== Caenorhabditis elegans Transcellular chaperone signaling (X)cross tissue (CELE_F20A1.10) ==

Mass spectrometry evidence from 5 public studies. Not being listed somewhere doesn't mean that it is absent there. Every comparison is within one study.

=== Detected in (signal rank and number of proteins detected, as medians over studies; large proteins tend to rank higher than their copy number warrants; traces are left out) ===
• dauer larva  rank 1900 of 3100 (1 study)
• whole body  rank 2600 of 5100 (3 studies, 2600 to 3100)

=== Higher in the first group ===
• whole L1 larvae of Caenorhabditis elegans (wild type N2) | UV-B (60 mJ/cm2, 6 h) vs mock treatment | 2.2× (n=5)
• whole L1 larvae of Caenorhabditis elegans lin-52(n771) mutants | UV-B (60 mJ/cm2, 6 h) vs mock treatment | 1.9× (n=5)
• whole adult C. elegans worms | daf-2(e1370) vs wild type, both at day 15 of adulthood | 5.2× (n=4)
• whole adult Caenorhabditis elegans worms fed E. coli HT115 | ncl-1 RNAi vs control RNAi at adult day 12 | 1.7× (n=5)